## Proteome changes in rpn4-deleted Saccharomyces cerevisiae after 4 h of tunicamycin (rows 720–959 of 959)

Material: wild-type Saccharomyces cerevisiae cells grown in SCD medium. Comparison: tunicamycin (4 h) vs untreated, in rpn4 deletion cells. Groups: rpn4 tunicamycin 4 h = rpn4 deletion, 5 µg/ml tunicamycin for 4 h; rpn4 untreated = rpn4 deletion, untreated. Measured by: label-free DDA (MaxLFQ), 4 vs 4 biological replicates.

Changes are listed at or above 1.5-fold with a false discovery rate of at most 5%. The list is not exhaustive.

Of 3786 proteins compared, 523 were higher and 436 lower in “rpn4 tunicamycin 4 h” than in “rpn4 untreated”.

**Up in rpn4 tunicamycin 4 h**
FLC1: 1.8-fold, 4/4 agree, q=0.002; CHS1: 1.8-fold, 4/4 agree, q=2e-05; RAV1: 1.8-fold, 4/4 agree, q=0.001; YJR149W: 1.8-fold, 4/4 agree, q=0.03; ARA1: 1.8-fold, 4/4 agree, q=2e-05; TWF1: 1.8-fold, 4/4 agree, q=0.0002; VHS3: 1.8-fold, 4/4 agree, q=0.005; BET4: 1.8-fold, 4/4 agree, q=0.0001; MRX3: 1.8-fold, 4/4 agree, q=0.009; ARA2: 1.8-fold, 4/4 agree, q=0.0005; BOS1: 1.8-fold, 4/4 agree, q=4e-05; AIM41: 1.8-fold, 4/4 agree, q=0.0002.
MHP1: 1.7-fold, 4/4 agree, q=8e-05; MPM1: 1.7-fold, 4/4 agree, q=0.0004; TVP23: 1.7-fold, 4/4 agree, q=0.0007; PUT2: 1.7-fold, 4/4 agree, q=7e-06; ARI1: 1.7-fold, 4/4 agree, q=3e-05; SUB1: 1.7-fold, 4/4 agree, q=0.001; COG6: 1.7-fold, 4/4 agree, q=0.04; TIP41: 1.7-fold, 4/4 agree, q=0.0001; YJL068C: 1.7-fold, 4/4 agree, q=0.0003; PCL8: 1.7-fold, 4/4 agree, q=0.03; GPB1: 1.7-fold, 4/4 agree, q=0.04; ISN1: 1.7-fold, 4/4 agree, q=4e-05.
IVY1: 1.7-fold, 4/4 agree, q=0.007; TMN2: 1.7-fold, 4/4 agree, q=0.008; GFA1: 1.7-fold, 4/4 agree, q=2e-05; PST2: 1.7-fold, 4/4 agree, q=0.0001; TRX2: 1.7-fold, 4/4 agree, q=0.0007; PBA1: 1.7-fold, 4/4 agree, q=2e-05; SCD5: 1.7-fold, 4/4 agree, q=0.03; TDA2: 1.7-fold, 4/4 agree, q=0.04; PCS60: 1.7-fold, 4/4 agree, q=3e-05; YMR102C: 1.7-fold, 4/4 agree, q=0.009; FDC1: 1.7-fold, 4/4 agree, q=0.0002; INP52: 1.7-fold, 4/4 agree, q=0.04.
MVP1: 1.7-fold, 4/4 agree, q=0.0007; SEF1: 1.7-fold, 3/3 agree, q=0.05; DFR1: 1.7-fold, 4/4 agree, q=0.04; PNG1: 1.7-fold, 4/4 agree, q=0.0003; SLT2: 1.7-fold, 4/4 agree, q=8e-05; MYO3: 1.7-fold, 4/4 agree, q=0.0003; SPC24: 1.7-fold, 3/3 agree, q=0.008; MUK1: 1.7-fold, 4/4 agree, q=0.02; SEC12: 1.7-fold, 4/4 agree, q=0.0005; YLR257W: 1.7-fold, 4/4 agree, q=6e-06; VTC3: 1.7-fold, 4/4 agree, q=2e-05; SLM5: 1.7-fold, 4/4 agree, q=0.02.
YGR122W: 1.7-fold, 4/4 agree, q=0.02; BNA3: 1.7-fold, 4/4 agree, q=3e-05; ARE2: 1.7-fold, 4/4 agree, q=9e-05; NEO1: 1.7-fold, 4/4 agree, q=2e-05; PRE1: 1.7-fold, 4/4 agree, q=3e-05; ATG20: 1.7-fold, 4/4 agree, q=0.0007; TPO5: 1.7-fold, 4/4 agree, q=0.01; EXG1: 1.7-fold, 4/4 agree, q=2e-05; MED4: 1.7-fold, 4/4 agree, q=0.0002; SPC2: 1.7-fold, 4/4 agree, q=0.0006; MET14: 1.6-fold, 4/4 agree, q=0.006; PHO8: 1.6-fold, 4/4 agree, q=4e-05.
ALY2: 1.6-fold, 4/4 agree, q=0.04; DSD1: 1.6-fold, 4/4 agree, q=0.0005; MCR1: 1.6-fold, 4/4 agree, q=6e-06; TCO89: 1.6-fold, 4/4 agree, q=0.03; TPS3: 1.6-fold, 4/4 agree, q=1e-05; YPR148C: 1.6-fold, 4/4 agree, q=4e-05; KTR4: 1.6-fold, 4/4 agree, q=8e-05; VPS17: 1.6-fold, 4/4 agree, q=0.0004; CHZ1: 1.6-fold, 4/4 agree, q=0.02; BNA6: 1.6-fold, 4/4 agree, q=0.0009; LAG2: 1.6-fold, 4/4 agree, q=0.01; THI6: 1.6-fold, 4/4 agree, q=0.0003.
YBR053C: 1.6-fold, 4/4 agree, q=0.0001; STV1: 1.6-fold, 4/4 agree, q=0.0005; YDL144C: 1.6-fold, 4/4 agree, q=0.01; RAD50: 1.6-fold, 4/4 agree, q=0.03; SOL2: 1.6-fold, 4/4 agree, q=0.0006; ASK10: 1.6-fold, 4/4 agree, q=0.0003; IRR1: 1.6-fold, 4/4 agree, q=0.04; ECM32: 1.6-fold, 4/4 agree, q=0.006; SDH2: 1.6-fold, 4/4 agree, q=0.0004; SEC9: 1.6-fold, 4/4 agree, q=0.0008; SBA1: 1.6-fold, 4/4 agree, q=0.0007; STB3: 1.6-fold, 4/4 agree, q=0.0003.
YMR315W: 1.6-fold, 4/4 agree, q=4e-06; PMT1: 1.6-fold, 4/4 agree, q=4e-05; SDS22: 1.6-fold, 4/4 agree, q=0.0002; GRX2: 1.6-fold, 4/4 agree, q=0.0007; YPL067C: 1.6-fold, 4/4 agree, q=0.004; BCY1: 1.6-fold, 4/4 agree, q=2e-06; DLD1: 1.6-fold, 4/4 agree, q=2e-05; ADP1: 1.6-fold, 4/4 agree, q=0.003; ODC1: 1.6-fold, 4/4 agree, q=0.02; NHA1: 1.6-fold, 4/4 agree, q=0.006; TVP38: 1.6-fold, 4/4 agree, q=0.01; CUE5: 1.6-fold, 4/4 agree, q=0.0001.
NDI1: 1.6-fold, 4/4 agree, q=4e-05; ATG21: 1.6-fold, 4/4 agree, q=0.001; UTH1: 1.6-fold, 4/4 agree, q=0.0002; PMT2: 1.6-fold, 4/4 agree, q=5e-06; PEP1: 1.6-fold, 4/4 agree, q=9e-06; GPI17: 1.6-fold, 4/4 agree, q=0.0001; BBC1: 1.6-fold, 4/4 agree, q=7e-06; GRX8: 1.6-fold, 4/4 agree, q=0.001; YAF9: 1.6-fold, 4/4 agree, q=0.04; TGL1: 1.6-fold, 4/4 agree, q=0.002; SCJ1: 1.6-fold, 4/4 agree, q=9e-05; FBP26: 1.6-fold, 4/4 agree, q=0.0001.
SOD2: 1.6-fold, 4/4 agree, q=0.005; FAR8: 1.6-fold, 4/4 agree, q=0.0008; ETR1: 1.6-fold, 4/4 agree, q=4e-05; YNL320W: 1.6-fold, 4/4 agree, q=0.002; ERP2: 1.6-fold, 4/4 agree, q=0.002; UBP15: 1.6-fold, 4/4 agree, q=4e-05; RFS1: 1.6-fold, 4/4 agree, q=0.004; RTT109: 1.6-fold, 4/4 agree, q=0.03; DAP2: 1.6-fold, 4/4 agree, q=0.006; TPK1: 1.6-fold, 4/4 agree, q=0.03; RAD2: 1.6-fold, 4/4 agree, q=0.04; RPT3: 1.6-fold, 4/4 agree, q=9e-05.
YOL057W: 1.6-fold, 4/4 agree, q=5e-05; YVC1: 1.6-fold, 4/4 agree, q=0.03; TMA64: 1.6-fold, 4/4 agree, q=0.0001; DUG1: 1.6-fold, 4/4 agree, q=2e-05; LNP1: 1.6-fold, 4/4 agree, q=0.01; SIR3: 1.5-fold, 4/4 agree, q=0.02; HXK1: 1.5-fold, 4/4 agree, q=0.0004; PAR32: 1.5-fold, 4/4 agree, q=0.0002; CDC48: 1.5-fold, 4/4 agree, q=1e-05; SDH3: 1.5-fold, 4/4 agree, q=0.002; YBL086C: 1.5-fold, 4/4 agree, q=0.03; SLN1: 1.5-fold, 4/4 agree, q=0.04.
ROY1: 1.5-fold, 4/4 agree, q=0.0003; CTF18: 1.5-fold, 4/4 agree, q=0.03; BFR1: 1.5-fold, 4/4 agree, q=2e-06; TES1: 1.5-fold, 4/4 agree, q=0.006; TPM1: 1.5-fold, 4/4 agree, q=8e-05; KIN1: 1.5-fold, 4/4 agree, q=0.0004; SPF1: 1.5-fold, 4/4 agree, q=2e-06; PRM5: 1.5-fold, 4/4 agree, q=0.05; QRI7: 1.5-fold, 4/4 agree, q=0.04; SAM50: 1.5-fold, 4/4 agree, q=0.0004; HMX1: 1.5-fold, 4/4 agree, q=0.001; RCK2: 1.5-fold, 4/4 agree, q=0.0001.
MAG2: 1.5-fold, 4/4 agree, q=0.04; CDC37: 1.5-fold, 4/4 agree, q=0.0001; ABP1: 1.5-fold, 4/4 agree, q=1e-05; YKR018C: 1.5-fold, 4/4 agree, q=5e-05; IRC24: 1.5-fold, 4/4 agree, q=0.0003; VPS5: 1.5-fold, 4/4 agree, q=0.002; COQ3: 1.5-fold, 4/4 agree, q=0.01; YJR142W: 1.5-fold, 4/4 agree, q=0.002; PGC1: 1.5-fold, 4/4 agree, q=0.0002; SEC72: 1.5-fold, 4/4 agree, q=0.0003; SLM1: 1.5-fold, 4/4 agree, q=0.002.

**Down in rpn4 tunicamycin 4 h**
ZRC1: 1.6-fold, 4/4 agree, q=0.0001; RPL25: 1.6-fold, 4/4 agree, q=4e-05; RPL43B/RPL43A: 1.6-fold, 4/4 agree, q=0.003; BUD21: 1.6-fold, 4/4 agree, q=0.02; PWP2: 1.6-fold, 4/4 agree, q=0.0009; TAH11: 1.6-fold, 4/4 agree, q=0.0002; RPS9B: 1.6-fold, 4/4 agree, q=0.0001; MTR4: 1.6-fold, 4/4 agree, q=7e-05; RPL26B: 1.6-fold, 4/4 agree, q=3e-05; RRP12: 1.6-fold, 4/4 agree, q=8e-06.
RPL27B/RPL27A: 1.6-fold, 4/4 agree, q=4e-06; HEM3: 1.6-fold, 4/4 agree, q=0.0004; AUR1: 1.6-fold, 3/3 agree, q=0.05; RIX7: 1.6-fold, 4/4 agree, q=0.0008; ECM16: 1.6-fold, 4/4 agree, q=0.002; CMC1: 1.6-fold, 4/4 agree, q=0.01; RPL7A: 1.6-fold, 4/4 agree, q=9e-06; RPS12: 1.6-fold, 4/4 agree, q=0.0001; RPS29B: 1.6-fold, 4/4 agree, q=0.01; CDS1: 1.6-fold, 4/4 agree, q=4e-05.
NOC3: 1.6-fold, 4/4 agree, q=0.03; YRO2: 1.6-fold, 4/4 agree, q=0.002; RPL24B: 1.6-fold, 4/4 agree, q=0.0007; TY1A-PR1/TY1A-A/TY1A-DR4/…: 1.6-fold, 4/4 agree, q=0.03; UTP15: 1.6-fold, 4/4 agree, q=0.0001; DIP2: 1.6-fold, 4/4 agree, q=0.0003; ASC1: 1.6-fold, 4/4 agree, q=5e-05; SAM1: 1.6-fold, 4/4 agree, q=0.0001; GNP1: 1.6-fold, 4/4 agree, q=0.0002; KRS1: 1.5-fold, 4/4 agree, q=3e-05.
RCF2: 1.5-fold, 4/4 agree, q=0.0001; RSM7: 1.5-fold, 4/4 agree, q=6e-05; NOP8: 1.5-fold, 4/4 agree, q=0.006; NOP9: 1.5-fold, 4/4 agree, q=4e-05; URB2: 1.5-fold, 4/4 agree, q=0.02; RPS3: 1.5-fold, 4/4 agree, q=2e-05; YCR016W: 1.5-fold, 4/4 agree, q=0.01; RIX1: 1.5-fold, 4/4 agree, q=0.0004; RPC40: 1.5-fold, 4/4 agree, q=4e-05; RPS15: 1.5-fold, 4/4 agree, q=0.009.
RPS21B: 1.5-fold, 4/4 agree, q=4e-05; URA4: 1.5-fold, 4/4 agree, q=0.0005; APT1: 1.5-fold, 4/4 agree, q=4e-05; VTC5: 1.5-fold, 4/4 agree, q=0.04; RPL22A: 1.5-fold, 4/4 agree, q=6e-05; MEU1: 1.5-fold, 4/4 agree, q=9e-05; RRP3: 1.5-fold, 4/4 agree, q=0.0002; TRM2: 1.5-fold, 4/4 agree, q=4e-05; YGR210C: 1.5-fold, 4/4 agree, q=0.0003; FPR4: 1.5-fold, 4/4 agree, q=0.008.
SPE2: 1.5-fold, 4/4 agree, q=9e-05; PIN2: 1.5-fold, 4/4 agree, q=0.02; IMD4: 1.5-fold, 4/4 agree, q=0.0002; MRPL13: 1.5-fold, 4/4 agree, q=0.0009; RPL16B: 1.5-fold, 4/4 agree, q=7e-05; RPL3: 1.5-fold, 4/4 agree, q=8e-05; INM1: 1.5-fold, 4/4 agree, q=0.005; TEF4: 1.5-fold, 4/4 agree, q=0.0001; TIF35: 1.5-fold, 4/4 agree, q=0.0003; RPL35B/RPL35A: 1.5-fold, 4/4 agree, q=7e-05.
MCM6: 1.5-fold, 4/4 agree, q=0.0008; RPS19B/RPS19A: 1.5-fold, 4/4 agree, q=8e-05; SSF1: 1.5-fold, 4/4 agree, q=0.009; BIO2: 1.5-fold, 4/4 agree, q=0.003; LYS4: 1.5-fold, 4/4 agree, q=0.0004; RPP2A: 1.5-fold, 4/4 agree, q=5e-05; EFM1: 1.5-fold, 4/4 agree, q=0.0007; HGH1: 1.5-fold, 4/4 agree, q=0.0005; ELP3: 1.5-fold, 4/4 agree, q=0.0004; SSB1: 1.5-fold, 4/4 agree, q=7e-05.
RPL4A: 1.5-fold, 4/4 agree, q=9e-06; RRP9: 1.5-fold, 4/4 agree, q=0.0003; PUS1: 1.5-fold, 4/4 agree, q=0.0001; GCD7: 1.5-fold, 4/4 agree, q=0.0001; RPL34A/RPL34B: 1.5-fold, 4/4 agree, q=0.0008; NUC1: 1.5-fold, 4/4 agree, q=0.0001; GPA1: 1.5-fold, 4/4 agree, q=0.0001; PMA1/PMA2: 1.5-fold, 4/4 agree, q=0.0003; REE1: 1.5-fold, 4/4 agree, q=0.02; RPM2: 1.5-fold, 4/4 agree, q=0.001.
NOP2: 1.5-fold, 4/4 agree, q=1e-05; AFG2: 1.5-fold, 4/4 agree, q=0.0005; RPL19B/RPL19A: 1.5-fold, 4/4 agree, q=9e-05; SPT15: 1.5-fold, 4/4 agree, q=0.0004; MKC7: 1.5-fold, 4/4 agree, q=0.01.